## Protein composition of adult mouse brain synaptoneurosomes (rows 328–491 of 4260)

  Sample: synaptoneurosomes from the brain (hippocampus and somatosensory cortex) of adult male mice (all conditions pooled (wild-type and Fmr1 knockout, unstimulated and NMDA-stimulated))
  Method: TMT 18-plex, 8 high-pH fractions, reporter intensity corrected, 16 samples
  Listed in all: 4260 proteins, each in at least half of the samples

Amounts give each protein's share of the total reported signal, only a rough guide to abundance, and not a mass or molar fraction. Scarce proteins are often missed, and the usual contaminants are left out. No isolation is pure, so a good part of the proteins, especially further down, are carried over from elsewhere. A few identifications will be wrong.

| gene | accession | description | abundance (%) | annotated in |
| --- | --- | --- | --- | --- |
| Hspa12a | Q8K0U4 | Heat shock 70 kDa protein 12A | 0.071 | cytoplasm and nucleus |
| Basp1 | Q91XV3 | Brain acid soluble protein 1 | 0.071 | cell membrane and cell projection |
| Thy1 | P01831 | Thy-1 membrane glycoprotein | 0.071 | cell membrane |
| Clasp2 | Q8BRT1 | CLIP-associating protein 2 | 0.071 | cytoplasm and cytoskeleton |
| Arhgdia | Q99PT1 | Rho GDP-dissociation inhibitor 1 | 0.071 | cytoplasm |
| Myo18a | Q9JMH9 | Unconventional myosin-XVIIIa | 0.07 | Golgi and cytoplasm |
| Acly | Q91V92 | ATP-citrate synthase | 0.07 | cytoplasm and cytosol |
| Pfn1 | P62962 | Profilin-1 | 0.07 | cytoplasm and cytoskeleton |
| Rock2 | P70336 | Rho-associated protein kinase 2 | 0.07 | cytoplasm and cell membrane |
| Ank3 | S4R2K9 | Ankyrin 3, epithelial | 0.07 |  |
| Cct3 | P80318 | T-complex protein 1 subunit gamma | 0.07 | cytoplasm |
| Tuba4a | P68368 | Tubulin alpha-4A chain | 0.07 | cytoplasm and cytoskeleton |
| Gatd3 | Q9D172 | Glutamine amidotransferase-like class 1 domain-containing protein 3, mitochondrial | 0.07 | mitochondrion |
| Iqsec1 | Q8R0S2 | IQ motif and SEC7 domain-containing protein 1 | 0.069 | cytoplasm and nucleus |
| Plxna4 | Q80UG2 | Plexin-A4 | 0.069 | cell membrane |
| Pygm | Q9WUB3 | Glycogen phosphorylase, muscle form | 0.069 |  |
| Dpysl4 | O35098 | Dihydropyrimidinase-related protein 4 | 0.069 | cytoplasm |
| Prkar2a | P12367 | cAMP-dependent protein kinase type II-alpha regulatory subunit | 0.069 | cytoplasm and cell membrane |
| Vamp2 | P63044 | Vesicle-associated membrane protein 2 | 0.069 | cytoplasmic vesicle and secretory vesicle |
| Tkt | P40142 | Transketolase | 0.068 |  |
| Dynll2 | Q9D0M5 | Dynein light chain 2, cytoplasmic | 0.068 | cytoplasm and cytoskeleton |
| L1cam | P11627 | Neural cell adhesion molecule L1 | 0.068 | cell membrane and cell projection |
| Phgdh | Q61753 | D-3-phosphoglycerate dehydrogenase | 0.068 |  |
| Caskin1 | Q6P9K8 | Caskin-1 | 0.067 | cytoplasm |
| Ndufa9 | Q9DC69 | NADH dehydrogenase [ubiquinone] 1 alpha subcomplex subunit 9, mitochondrial | 0.067 | mitochondrion |
| Dbi | P31786 | Acyl-CoA-binding protein | 0.066 | endoplasmic reticulum and Golgi |
| Pfn2 | Q9JJV2 | Profilin-2 | 0.066 | cytoplasm and cytoskeleton |
| Cox6b1 | P56391 | Cytochrome c oxidase subunit 6B1 | 0.066 | mitochondrion |
| Cct2 | P80314 | T-complex protein 1 subunit beta | 0.066 | cytoplasm |
| Atl1 | Q8BH66 | Atlastin-1 | 0.066 | endoplasmic reticulum and Golgi |
| Acaa2 | Q8BWT1 | 3-ketoacyl-CoA thiolase, mitochondrial | 0.066 | mitochondrion |
| Sgip1 | Q8VD37 | SH3-containing GRB2-like protein 3-interacting protein 1 | 0.065 | membrane and clathrin-coated pit |
| Vapa | Q9WV55 | Vesicle-associated membrane protein-associated protein A | 0.065 | endoplasmic reticulum and cell membrane |
| Shank1 | D3YZU1 | SH3 and multiple ankyrin repeat domains protein 1 | 0.065 | cytoplasm and synapse |
| Cox7a2 | P48771 | Cytochrome c oxidase subunit 7A2, mitochondrial | 0.065 | mitochondrion |
| Phb1 | P67778 | Prohibitin 1 | 0.065 | mitochondrion and nucleus |
| Dnajc5 | P60904 | DnaJ homolog subfamily C member 5 | 0.064 | cytoplasm and cytosol |
| Atp5f1c | Q91VR2 | ATP synthase F(1) complex subunit gamma, mitochondrial | 0.064 | mitochondrion |
| Rab1a | P62821 | Ras-related protein Rab-1A | 0.064 | Golgi and endoplasmic reticulum |
| Slc17a7 | Q3TXX4 | Vesicular glutamate transporter 1 | 0.064 | cytoplasmic vesicle and secretory vesicle |
| Homer1 | Q9Z2Y3 | Homer protein homolog 1 | 0.064 | cytoplasm and postsynaptic density |
| Impa1 | O55023 | Inositol monophosphatase 1 | 0.064 | cytoplasm |
| Mapre3 | Q6PER3 | Microtubule-associated protein RP/EB family member 3 | 0.063 | cytoplasm and cytoskeleton |
| Ogdhl | B2RXT3 | 2-oxoglutarate dehydrogenase-like, mitochondrial | 0.063 |  |
| Sptb | P15508 | Spectrin beta chain, erythrocytic | 0.063 | cytoplasm and cytoskeleton |
| Mecp2 | Q9Z2D6 | Methyl-CpG-binding protein 2 | 0.063 | nucleus |
| Usp5 | P56399 | Ubiquitin carboxyl-terminal hydrolase 5 | 0.063 | cytoplasm and stress granule |
| Icam5 | Q60625 | Intercellular adhesion molecule 5 | 0.063 | membrane |
| Ywhab | Q9CQV8 | 14-3-3 protein beta/alpha | 0.063 | cytoplasm and melanosome |
| Pcmt1 | P23506 | Protein-L-isoaspartate(D-aspartate) O-methyltransferase | 0.062 | cytoplasm and cytosol |
| Arpc1a | Q9R0Q6 | Actin-related protein 2/3 complex subunit 1A | 0.062 | cytoplasm and cytoskeleton |
| Kif5c | P28738 | Kinesin heavy chain isoform 5C | 0.062 | cytoplasm and cytoskeleton |
| Lgi1 | Q9JIA1 | Leucine-rich glioma-inactivated protein 1 | 0.062 | secreted and synapse |
| Ctnnd2 | O35927 | Catenin delta-2 | 0.062 | nucleus and cell junction |
| Prdx2 | Q61171 | Peroxiredoxin-2 | 0.062 | cytoplasm |
| Ppp2ca | P63330 | Serine/threonine-protein phosphatase 2A catalytic subunit alpha isoform | 0.061 | cytoplasm and nucleus |
| Ndufa10 | Q99LC3 | NADH dehydrogenase [ubiquinone] 1 alpha subcomplex subunit 10, mitochondrial | 0.061 | mitochondrion |
| Lap3 | Q9CPY7 | Cytosol aminopeptidase | 0.061 | cytoplasm |
| Ctnnb1 | Q02248 | Catenin beta-1 | 0.061 | cytoplasm and nucleus |
| Dctn1 | O08788 | Dynactin subunit 1 | 0.061 | cytoplasm and cytoskeleton |
| Hadhb | Q99JY0 | Trifunctional enzyme subunit beta, mitochondrial | 0.061 | mitochondrion and endoplasmic reticulum |
| Actr2 | P61161 | Actin-related protein 2 | 0.061 | cytoplasm and cytoskeleton |
| Pcdh1 | F7BJK1 | Protocadherin 1 | 0.061 |  |
| Tubb4a | Q9D6F9 | Tubulin beta-4A chain | 0.061 | cytoplasm and cytoskeleton |
| Alb | P07724 | Albumin | 0.061 | secreted |
| Phyhipl | Q8BGT8 | Phytanoyl-CoA hydroxylase-interacting protein-like | 0.061 |  |
| Sfxn3 | Q91V61 | Sideroflexin-3 | 0.061 | mitochondrion |
| Slc3a2 | P10852 | Amino acid transporter heavy chain SLC3A2 | 0.06 | apical cell membrane and cell membrane |
| Gnb2 | P62880 | Guanine nucleotide-binding protein G(I)/G(S)/G(T) subunit beta-2 | 0.06 | cytoplasm and perinuclear region |
| Rab2a | P53994 | Ras-related protein Rab-2A | 0.06 | endoplasmic reticulum and melanosome |
| Atp1b2 | P14231 | Sodium/potassium-transporting ATPase subunit beta-2 | 0.06 | cell membrane |
| Akap5 | D3YVF0 | A-kinase anchor protein 5 | 0.06 | postsynaptic recycling endosome membrane and cell projection |
| Ywhaq | P68254 | 14-3-3 protein theta | 0.06 | cytoplasm |
| Rab3c | P62823 | Ras-related protein Rab-3C | 0.06 | cell membrane |
| Csnk2a1 | Q60737 | Casein kinase II subunit alpha | 0.06 | nucleus |
| Nefh | P19246 | Neurofilament heavy polypeptide | 0.06 | cytoplasm and cytoskeleton |
| Phb2 | O35129 | Prohibitin-2 | 0.06 | mitochondrion and cytoplasm |
| Hsp90b1 | P08113 | Endoplasmin | 0.06 | endoplasmic reticulum and sarcoplasmic reticulum lumen |
| Phf24 | Q80TL4 | PHD finger protein 24 | 0.06 |  |
| Acsbg1 | Q99PU5 | Long-chain-fatty-acid--CoA ligase ACSBG1 | 0.059 | cytoplasm and cytoplasmic vesicle |
| Cct6a | P80317 | T-complex protein 1 subunit zeta | 0.059 | cytoplasm |
| Me3 | Q8BMF3 | NADP-dependent malic enzyme, mitochondrial | 0.059 | mitochondrion |
| Skt | A2AQ25 | Sickle tail protein | 0.059 | cytoplasm and cytoskeleton |
| Hnrnpa1 | P49312 | Heterogeneous nuclear ribonucleoprotein A1 | 0.058 | nucleus and cytoplasm |
| Opcml | Q6DFY2 | Opioid binding protein/cell adhesion molecule-like | 0.058 |  |
| Lancl2 | Q9JJK2 | LanC-like protein 2 | 0.057 | nucleus and cytoplasm |
| Psap | Q61207 | Prosaposin | 0.057 | secreted and lysosome |
| Rims1 | Q99NE5 | Regulating synaptic membrane exocytosis protein 1 | 0.057 | cell membrane and synapse |
| Mog | Q61885 | Myelin-oligodendrocyte glycoprotein | 0.057 | membrane |
| Igsf8 | Q8R366 | Immunoglobulin superfamily member 8 | 0.057 | cell membrane |
| Rac1 | P63001 | Ras-related C3 botulinum toxin substrate 1 | 0.057 | cell membrane and melanosome |
| Nrxn1 | Q9CS84 | Neurexin-1 | 0.057 | presynaptic cell membrane |
| Letm1 | Q9Z2I0 | Mitochondrial proton/calcium exchanger protein | 0.057 | mitochondrion |
| Sh3glb2 | Q8R3V5 | Endophilin-B2 | 0.057 | cytoplasm |
| Ndufs3 | Q9DCT2 | NADH dehydrogenase [ubiquinone] iron-sulfur protein 3, mitochondrial | 0.057 | mitochondrion |
| Fabp3 | P11404 | Fatty acid-binding protein, heart | 0.057 | cytoplasm |
| Tln2 | Q71LX4 | Talin-2 | 0.056 | cytoplasm and cell junction |
| Ezr | P26040 | Ezrin | 0.056 | apical cell membrane and cell projection |
| Arpc2 | Q9CVB6 | Actin-related protein 2/3 complex subunit 2 | 0.056 | cytoplasm and cytoskeleton |
| Hras | Q61411 | GTPase HRas | 0.056 | cell membrane and Golgi |
| Ctbp1 | O88712 | C-terminal-binding protein 1 | 0.056 | cytoplasm and nucleus |
| Gnaz | O70443 | Guanine nucleotide-binding protein G(z) subunit alpha | 0.056 | membrane |
| Lmnb1 | P14733 | Lamin-B1 | 0.056 | nucleus |
| Usp9x | P70398 | Ubiquitin carboxyl-terminal hydrolase 9X | 0.056 | cytoplasm and cytosol |
| Mag | P20917 | Myelin-associated glycoprotein | 0.056 | cell membrane and membrane raft |
| Sod2 | P09671 | Superoxide dismutase [Mn], mitochondrial | 0.056 | mitochondrion |
| Ptprd | Q64487 | Receptor-type tyrosine-protein phosphatase delta | 0.055 | membrane |
| Grm3 | Q9QYS2 | Metabotropic glutamate receptor 3 | 0.055 | cell membrane |
| Gphn | Q8BUV3 | Gephyrin | 0.055 | postsynaptic cell membrane and cell membrane |
| Echs1 | Q8BH95 | Enoyl-CoA hydratase, mitochondrial | 0.055 | mitochondrion |
| Vdac3 | Q60931 | Non-selective voltage-gated ion channel VDAC3 | 0.055 | mitochondrion and membrane |
| Slc25a22 | Q9D6M3 | Mitochondrial glutamate carrier 1 | 0.055 | mitochondrion |
| Nherf1 | P70441 | Na(+)/H(+) exchange regulatory cofactor NHE-RF1 | 0.055 | cytoplasm and apical cell membrane |
| Negr1 | Q80Z24 | Neuronal growth regulator 1 | 0.054 | cell membrane |
| Kiaa0513 | Q8R0A7 | Uncharacterized protein KIAA0513 | 0.054 |  |
| Ap3b2 | Q9JME5 | AP-3 complex subunit beta-2 | 0.054 | cytoplasmic vesicle and clathrin-coated vesicle membrane |
| Rab6a | P35279 | Ras-related protein Rab-6A | 0.054 | Golgi and cytoplasmic vesicle |
| Cadm3 | Q99N28 | Cell adhesion molecule 3 | 0.054 | cell membrane and cell junction |
| Syp | Q62277 | Synaptophysin | 0.054 | cytoplasmic vesicle and secretory vesicle |
| Btbd8 | D3YUB6 | BTB/POZ domain-containing protein 8 | 0.054 | cell projection and axon |
| Calb1 | P12658 | Calbindin | 0.054 |  |
| Idh1 | O88844 | Isocitrate dehydrogenase [NADP] cytoplasmic | 0.054 | cytoplasm and cytosol |
| Cct8 | P42932 | T-complex protein 1 subunit theta | 0.054 | cytoplasm and cytoskeleton |
| Nbea | Q9EPN1 | Neurobeachin | 0.053 | membrane and endomembrane system |
| Anks1b | Q8BIZ1 | Ankyrin repeat and sterile alpha motif domain-containing protein 1B | 0.053 | cytoplasm and nucleus |
| Dstn | Q9R0P5 | Destrin | 0.053 |  |
| Dlg3 | P70175 | Disks large homolog 3 | 0.053 |  |
| Unc13a | Q4KUS2 | Protein unc-13 homolog A | 0.053 | cytoplasm and cell membrane |
| Bcan | Q61361 | Brevican core protein | 0.053 | secreted and extracellular space |
| Ncam2 | O35136 | Neural cell adhesion molecule 2 | 0.053 | cell membrane |
| Pdcd6ip | Q9WU78 | Programmed cell death 6-interacting protein | 0.053 | cytoplasm and cytosol |
| Ndufa4 | Q62425 | Cytochrome c oxidase subunit NDUFA4 | 0.052 | mitochondrion |
| Cenpv | Q9CXS4 | Centromere protein V | 0.052 | chromosome and centromere |
| Ppib | P24369 | Peptidyl-prolyl cis-trans isomerase B | 0.052 | endoplasmic reticulum and melanosome |
| Abi1 | Q8CBW3 | Abl interactor 1 | 0.052 | cytoplasm and nucleus |
| Ppfia3 | P60469 | Liprin-alpha-3 | 0.052 | cytoplasm and cytoplasmic vesicle |
| H1-4 | P43274 | Histone H1.4 | 0.052 | nucleus and chromosome |
| Gng3 | P63216 | Guanine nucleotide-binding protein G(I)/G(S)/G(O) subunit gamma-3 | 0.051 | cell membrane |
| Bdh1 | Q80XN0 | D-beta-hydroxybutyrate dehydrogenase, mitochondrial | 0.051 | mitochondrion |
| Rab14 | Q91V41 | Ras-related protein Rab-14 | 0.051 | recycling endosome and early endosome membrane |
| Mpp2 | Q9WV34 | MAGUK p55 subfamily member 2 | 0.051 | cell projection and dendrite |
| Glod4 | Q9CPV4 | Glyoxalase domain-containing protein 4 | 0.051 | mitochondrion |
| Wasf1 | Q8R5H6 | Actin-binding protein WASF1 | 0.051 | cytoplasm and cytoskeleton |
| Otub1 | Q7TQI3 | Ubiquitin thioesterase OTUB1 | 0.051 | cytoplasm |
| Gpr158 | Q8C419 | Metabotropic glycine receptor | 0.05 | cell membrane and postsynaptic cell membrane |
| Gna13 | P27601 | Guanine nucleotide-binding protein subunit alpha-13 | 0.05 | membrane and melanosome |
| Ckap5 | A2AGT5 | Cytoskeleton-associated protein 5 | 0.05 | cytoplasm and cytoskeleton |
| Efhd2 | Q9D8Y0 | EF-hand domain-containing protein D2 | 0.05 | membrane raft |
| Etfa | Q99LC5 | Electron transfer flavoprotein subunit alpha, mitochondrial | 0.049 | mitochondrion |
| Tpp2 | Q64514 | Tripeptidyl-peptidase 2 | 0.049 | cytoplasm and nucleus |
| Ppp1r7 | Q3UM45 | Protein phosphatase 1 regulatory subunit 7 | 0.049 | nucleus |
| Hspe1 | Q64433 | 10 kDa heat shock protein, mitochondrial | 0.049 | mitochondrion |
| Ndufv2 | Q9D6J6 | NADH dehydrogenase [ubiquinone] flavoprotein 2, mitochondrial | 0.049 | mitochondrion |
| Slc4a10 | Q5DTL9 | Sodium-driven chloride bicarbonate exchanger | 0.049 | basolateral cell membrane and apical cell membrane |
| Cplx2 | P84086 | Complexin-2 | 0.049 | cytoplasm and cytosol |
| Cspg5 | Q71M36 | Chondroitin sulfate proteoglycan 5 | 0.049 | cell membrane and synaptic cell membrane |
| Plppr4 | Q7TME0 | Phospholipid phosphatase-related protein type 4 | 0.049 | postsynaptic density membrane |
| Mapre2 | Q8R001 | Microtubule-associated protein RP/EB family member 2 | 0.049 | cytoplasm and cytoskeleton |
| Ak3 | Q9WTP7 | GTP:AMP phosphotransferase AK3, mitochondrial | 0.049 | mitochondrion |
| Pip4k2b | Q80XI4 | Phosphatidylinositol 5-phosphate 4-kinase type-2 beta | 0.049 | endoplasmic reticulum and cell membrane |
| Cd47 | A0A2R8W6P0 | Leukocyte surface antigen CD47 | 0.049 |  |
| Uqcrfs1 | Q9CR68 | Cytochrome b-c1 complex subunit Rieske, mitochondrial | 0.048 | mitochondrion |
| Rgs7 | O54829 | Regulator of G-protein signaling 7 | 0.048 | cytoplasm and cytosol |
| Fkbp1a | P26883 | Peptidyl-prolyl cis-trans isomerase FKBP1A | 0.048 | cytoplasm and cytosol |